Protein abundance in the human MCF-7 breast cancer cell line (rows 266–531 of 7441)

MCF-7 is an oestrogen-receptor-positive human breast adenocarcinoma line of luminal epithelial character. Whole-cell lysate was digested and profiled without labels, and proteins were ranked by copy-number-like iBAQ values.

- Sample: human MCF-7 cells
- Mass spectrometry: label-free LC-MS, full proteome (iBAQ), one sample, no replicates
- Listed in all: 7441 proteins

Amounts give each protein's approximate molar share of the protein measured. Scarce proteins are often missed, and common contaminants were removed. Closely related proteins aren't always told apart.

gene name	description	abundance (ppm)
EIF1AX	Eukaryotic translation initiation factor 1A, X-chromosomal	740
KHSRP	Far upstream element-binding protein 2	740
RHOA	Transforming protein RhoA	730
DDT/DDTL	D-dopachrome decarboxylase	730
DYNLL2	Dynein light chain 2, cytoplasmic	730
RPL15	Large ribosomal subunit protein eL15	730
LRRC59	Leucine-rich repeat-containing protein 59	730
RAB11B	Ras-related protein Rab-11B	720
TPM3	Tropomyosin alpha-3 chain	720
KARS1	Lysine--tRNA ligase	720
RPS23	Small ribosomal subunit protein uS12	710
TMPO	Lamina-associated polypeptide 2, isoform alpha	710
MSN	Moesin	710
PSMB1	Proteasome subunit beta type-1	700
NAMPT	Nicotinamide phosphoribosyltransferase	700
CACYBP	Calcyclin-binding protein	700
RPL17	Large ribosomal subunit protein uL22	700
SNRPD1	Small nuclear ribonucleoprotein Sm D1	690
NHERF1	Na(+)/H(+) exchange regulatory cofactor NHE-RF1	690
PRDX5	Peroxiredoxin-5, mitochondrial	690
TUFM	Elongation factor Tu, mitochondrial	690
FBP1	Fructose-1,6-bisphosphatase 1	690
BTF3	Transcription factor BTF3	690
PDAP1	28 kDa heat- and acid-stable phosphoprotein	690
CALR	Calreticulin	690
FUS	RNA-binding protein FUS	680
PAK2	Serine/threonine-protein kinase PAK 2	680
SHMT2	Serine hydroxymethyltransferase, mitochondrial	680
HSPA4	Heat shock 70 kDa protein 4	680
STMN2	Stathmin-2	680
TOP1	DNA topoisomerase 1	670
SRSF6	Serine/arginine-rich splicing factor 6	670
RPS29	Small ribosomal subunit protein uS14	670
BLVRB	Flavin reductase (NADPH)	670
SNRPA1	U2 small nuclear ribonucleoprotein A'	670
PFKP	ATP-dependent 6-phosphofructokinase, platelet type	660
UBA1	Ubiquitin-like modifier-activating enzyme 1	660
SNRPB/SNRPN	Small nuclear ribonucleoprotein-associated proteins B and B'	660
ATIC	Bifunctional purine biosynthesis protein ATIC	660
EIF4B	Eukaryotic translation initiation factor 4B	660
GSTO1	Glutathione S-transferase omega-1	660
SNRPD2	Small nuclear ribonucleoprotein Sm D2	650
CD63	CD63 antigen	650
ERP29	Endoplasmic reticulum resident protein 29	650
TCP1	T-complex protein 1 subunit alpha	650
SLC25A3	Solute carrier family 25 member 3	640
TXNDC17	Thioredoxin domain-containing protein 17	640
EIF2S3/EIF2S3B	Eukaryotic translation initiation factor 2 subunit 3	640
RPS10	Small ribosomal subunit protein eS10	640
CRIP2	Cysteine-rich protein 2	640
DARS1	Aspartate--tRNA ligase, cytoplasmic	630
SNRPA	U1 small nuclear ribonucleoprotein A	630
GOT2	Aspartate aminotransferase, mitochondrial	630
STIP1	Stress-induced-phosphoprotein 1	630
VCP	Transitional endoplasmic reticulum ATPase	630
RPS24	Small ribosomal subunit protein eS24	630
TRAP1	Heat shock protein 75 kDa, mitochondrial	630
PHB1	Prohibitin 1	630
MYL6	Myosin light polypeptide 6	630
PSMB2	Proteasome subunit beta type-2	630
SYPL1	Synaptophysin-like protein 1	620
CCT5	T-complex protein 1 subunit epsilon	620
NQO1	NAD(P)H dehydrogenase [quinone] 1	620
HNRNPAB	Heterogeneous nuclear ribonucleoprotein A/B	620
PFDN2	Prefoldin subunit 2	620
PARP1	Poly [ADP-ribose] polymerase 1	620
ANXA5	Annexin A5	610
EDF1	Endothelial differentiation-related factor 1	610
RANBP1	Ran-specific GTPase-activating protein	610
RPN1	Dolichyl-diphosphooligosaccharide--protein glycosyltransferase subunit 1	610
GET3	ATPase GET3	610
DDX5	Probable ATP-dependent RNA helicase DDX5	610
PPM1G	Protein phosphatase 1G	610
SARNP	SAP domain-containing ribonucleoprotein	610
ESD	S-formylglutathione hydrolase	600
LMNA	Prelamin-A/C	600
ADI1	Acireductone dioxygenase	600
LSM6	U6 snRNA-associated Sm-like protein LSm6	600
CAND1	Cullin-associated NEDD8-dissociated protein 1	590
PSME1	Proteasome activator complex subunit 1	590
SLIRP	SRA stem-loop-interacting RNA-binding protein, mitochondrial	590
SORD	Sorbitol dehydrogenase	590
UBE2D3/UBE2D2	Ubiquitin-conjugating enzyme E2 D3	590
GSTM3	Glutathione S-transferase Mu 3	580
SH3BGRL3	SH3 domain-binding glutamic acid-rich-like protein 3	580
RAD23B	UV excision repair protein RAD23 homolog B	580
ATOX1	Copper transport protein ATOX1	580
AK2	Adenylate kinase 2, mitochondrial	580
LDHB	L-lactate dehydrogenase B chain	580
CBR1	Carbonyl reductase [NADPH] 1	570
HNRNPF	Heterogeneous nuclear ribonucleoprotein F	570
SSB	Lupus La protein	570
SND1	Staphylococcal nuclease domain-containing protein 1	570
ANXA6	Annexin	570
PSMA7	Proteasome subunit alpha type-7	570
ATP5ME	ATP synthase F(0) complex subunit e, mitochondrial	570
HSD17B10	3-hydroxyacyl-CoA dehydrogenase type-2	560
PSMA6	Proteasome subunit alpha type-6	560
DNPH1	5-hydroxymethyl-dUMP N-hydrolase	560
PPP2R1A	Serine/threonine-protein phosphatase 2A 65 kDa regulatory subunit A alpha isoform	560
CKMT1A	Creatine kinase U-type, mitochondrial	560
SRSF1	Serine/arginine-rich splicing factor 1	560
HNRNPM	Heterogeneous nuclear ribonucleoprotein M	550
S100A6	Protein S100-A6	550
SEPTIN7	Septin-7	550
ARPC5	Actin-related protein 2/3 complex subunit 5	550
ILF3	Interleukin enhancer-binding factor 3	550
ASS1	Argininosuccinate synthase	550
SET	Protein SET	550
CYCS	Cytochrome c	540
DDX39B	Spliceosome RNA helicase DDX39B	540
PFN2	Profilin-2	540
ARPC3	Actin-related protein 2/3 complex subunit 3	540
CPNE3	Copine-3	540
ACTL6A	Actin-like protein 6A	540
ECH1	Delta(3,5)-Delta(2,4)-dienoyl-CoA isomerase, mitochondrial	540
SYNGR2	Synaptogyrin-2	540
EIF3A	Eukaryotic translation initiation factor 3 subunit A	530
PSPC1	Paraspeckle component 1	530
PSMD4	26S proteasome non-ATPase regulatory subunit 4	530
CSE1L	Exportin-2	520
YWHAH	14-3-3 protein eta	520
TIMM9	Mitochondrial import inner membrane translocase subunit Tim9	520
ACP1	Low molecular weight phosphotyrosine protein phosphatase	520
RCC2	Protein RCC2	520
CALM2	Calmodulin	520
HADHA	Trifunctional enzyme subunit alpha, mitochondrial	510
HNRNPR	Heterogeneous nuclear ribonucleoprotein R	510
ELOB	Elongin-B	510
DPM3	Dolichol-phosphate mannosyltransferase subunit 3	510
H3C15/H3-4/H3-3A/…	Histone H3.2	510
CPSF6	Cleavage and polyadenylation specificity factor subunit 6	500
PSMB6	Proteasome subunit beta type-6	500
ECHS1	Enoyl-CoA hydratase, mitochondrial	500
ATP5F1C	ATP synthase F(1) complex subunit gamma, mitochondrial	500
SRSF7	Serine/arginine-rich splicing factor 7	500
PFDN5	Prefoldin subunit 5	500
DSTN	Destrin	500
NUDT5	ADP-sugar pyrophosphatase	500
SNRPB2	U2 small nuclear ribonucleoprotein B''	500
RTCB	RNA-splicing ligase RtcB homolog	500
ARHGDIA	Rho GDP-dissociation inhibitor 1	500
EIF4E	Eukaryotic translation initiation factor 4E	500
PSMA1	Proteasome subunit alpha type-1	490
GATD3	Glutamine amidotransferase-like class 1 domain-containing protein 3, mitochondrial	490
HDAC1	Histone deacetylase 1	490
NUCKS1	Nuclear ubiquitous casein and cyclin-dependent kinase substrate 1	490
ATP5PB	ATP synthase peripheral stalk subunit b, mitochondrial	490
PDCD6IP	Programmed cell death 6-interacting protein	490
ATP5F1D	ATP synthase F(1) complex subunit delta, mitochondrial	480
TARDBP	TAR DNA-binding protein 43	480
EIF3F	Eukaryotic translation initiation factor 3 subunit F	480
LRPPRC	Leucine-rich PPR motif-containing protein, mitochondrial	470
YBX1	Y-box-binding protein 1	470
RPS7	Small ribosomal subunit protein eS7	470
EIF2S1	Eukaryotic translation initiation factor 2 subunit 1	470
PSMC6	26S proteasome regulatory subunit 10B	470
CAP1	Adenylyl cyclase-associated protein 1	470
ERGIC1	Endoplasmic reticulum-Golgi intermediate compartment protein 1	470
SNU13	NHP2-like protein 1	470
PGLS	6-phosphogluconolactonase	470
PDCD6	Programmed cell death protein 6	470
CAPN1	Calpain-1 catalytic subunit	470
HDGF	Hepatoma-derived growth factor	470
COMT	Catechol O-methyltransferase	470
PAFAH1B2	Platelet-activating factor acetylhydrolase IB subunit alpha2	470
ANXA4	Annexin A4	460
SERPINH1	Serpin H1	460
JPT1	Jupiter microtubule associated homolog 1	460
MAPRE1	Microtubule-associated protein RP/EB family member 1	460
CLNS1A	Methylosome subunit pICln	460
RARS1	Arginine--tRNA ligase, cytoplasmic	460
PSME2	Proteasome activator complex subunit 2	450
RPS26/RPS26P11	Small ribosomal subunit protein eS26	450
NARS1	Asparagine--tRNA ligase, cytoplasmic	450
ACO2	Aconitate hydratase, mitochondrial	450
MCM3	DNA replication licensing factor MCM3	450
TRIR	Telomerase RNA component interacting RNase	450
ACTR2	Actin-related protein 2	450
ACAA2	3-ketoacyl-CoA thiolase, mitochondrial	450
TMEM205	Transmembrane protein 205	450
H2BC21/H2BC11	Histone H2B type 2-E	450
PGRMC1	Membrane-associated progesterone receptor component 1	450
NANS	N-acetylneuraminate-9-phosphate synthase	440
BUB3	Mitotic checkpoint protein BUB3	440
LAP3	Cytosol aminopeptidase	440
XPO1	Exportin-1	440
DHX9	ATP-dependent RNA helicase A	440
PSMC2	26S proteasome regulatory subunit 7	440
FSCN1	Fascin	430
PRDX3	Thioredoxin-dependent peroxide reductase, mitochondrial	430
EEF1B2	Elongation factor 1-beta	430
FLNA	Filamin-A	430
GOT1	Aspartate aminotransferase, cytoplasmic	430
MYH9	Myosin-9	430
DECR1	2,4-dienoyl-CoA reductase [(3E)-enoyl-CoA-producing], mitochondrial	430
PRKDC	DNA-dependent protein kinase catalytic subunit	430
PNP	Purine nucleoside phosphorylase	430
NUDCD2	NudC domain-containing protein 2	430
PDCD5	Programmed cell death protein 5	430
TPM4	Tropomyosin alpha-4 chain	430
PARK7	Parkinson disease protein 7	420
PSME3	Proteasome activator complex subunit 3	420
EZR	Ezrin	420
ABHD11	sn-1-specific diacylglycerol lipase ABHD11	420
KHDRBS1	KH domain-containing, RNA-binding, signal transduction-associated protein 1	420
S100A10	Protein S100-A10	420
HADHB	Trifunctional enzyme subunit beta, mitochondrial	420
MCM5	DNA replication licensing factor MCM5	420
RPS28	Small ribosomal subunit protein eS28	420
DIABLO	Diablo IAP-binding mitochondrial protein	420
RAB14	Ras-related protein Rab-14	420
TRA2B	Transformer-2 protein homolog beta	410
TXNDC5	Thioredoxin domain-containing protein 5	410
TXNL1	Thioredoxin-like protein 1	410
CYB5B	Cytochrome b5 type B	410
CDK1	Cyclin-dependent kinase 1	410
GNS	N-acetylglucosamine-6-sulfatase	410
RABIF	Guanine nucleotide exchange factor MSS4	410
PRDX4	Peroxiredoxin-4	410
ATP1A1	Sodium/potassium-transporting ATPase subunit alpha-1	410
SEC61B	Protein transport protein Sec61 subunit beta	410
PRPF19	Pre-mRNA-processing factor 19	410
FDPS	Farnesyl pyrophosphate synthase	410
U2AF1/U2AF1L4	Splicing factor U2AF 35 kDa subunit	400
ACTN4	Alpha-actinin-4	400
TMED10	Transmembrane emp24 domain-containing protein 10	400
GART	Trifunctional purine biosynthetic protein adenosine-3	400
AHSA1	Activator of 90 kDa heat shock protein ATPase homolog 1	400
FEN1	Flap endonuclease 1	400
UBE2V1	Ubiquitin conjugating enzyme E2 V1	400
COPA	Coatomer subunit alpha	400
NUDT21	Cleavage and polyadenylation specificity factor subunit 5	390
GSTZ1	Maleylacetoacetate isomerase	390
TSTD1	Thiosulfate:glutathione sulfurtransferase	390
AARS1	Alanine--tRNA ligase, cytoplasmic	390
ACOT13	Acyl-coenzyme A thioesterase 13	390
PCBD1	Pterin-4-alpha-carbinolamine dehydratase	390
EIF4A3	Eukaryotic initiation factor 4A-III	390
COPS8	COP9 signalosome complex subunit 8	390
VAPB	Vesicle-associated membrane protein-associated protein B/C	390
SUPT16H	FACT complex subunit SPT16	380
ELAVL1	ELAV-like protein 1	380
PMVK	Phosphomevalonate kinase	380
TUBB3	Tubulin beta-3 chain	380
DHCR7	7-dehydrocholesterol reductase	380
MCM4	DNA replication licensing factor MCM4	380
DNPEP	Aspartyl aminopeptidase	380
RAB1B/RAB1C	Ras-related protein Rab-1B	380
FKBP3	Peptidyl-prolyl cis-trans isomerase FKBP3	380
PIN1	Peptidyl-prolyl cis-trans isomerase NIMA-interacting 1	380
PSMB4	Proteasome subunit beta type-4	380
SERF2	Small EDRK-rich factor 2	380
HNRNPA0	Heterogeneous nuclear ribonucleoprotein A0	380
HNRNPC	Heterogeneous nuclear ribonucleoprotein C	380
EIF3B	Eukaryotic translation initiation factor 3 subunit B	380
HSPA6	Heat shock 70 kDa protein 6	380
NASP	Nuclear autoantigenic sperm protein	370
COX4I1	Cytochrome c oxidase subunit 4 isoform 1, mitochondrial	370
HK1	Hexokinase-1	370
DEK	Protein DEK	370
TMBIM6	Bax inhibitor 1	370
COPB2	Coatomer subunit beta'	360
WARS1	Tryptophan--tRNA ligase, cytoplasmic	360
F5H0B0		360
EIF3L	Eukaryotic translation initiation factor 3 subunit L	360